Polyprenol reductase (PF3D7_1455900) in Plasmodium falciparum

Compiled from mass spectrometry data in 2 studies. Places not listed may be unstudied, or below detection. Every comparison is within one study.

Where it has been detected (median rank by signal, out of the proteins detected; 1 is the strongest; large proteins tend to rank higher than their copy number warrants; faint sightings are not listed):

• asexual blood stage (Plasmodium falciparum with Homo sapiens)  rank 2600 of 5900 (1 study)
• cultured cells  rank 2400 of 4100 (1 study)
• gametocytes  rank 2900 of 4300 (1 study)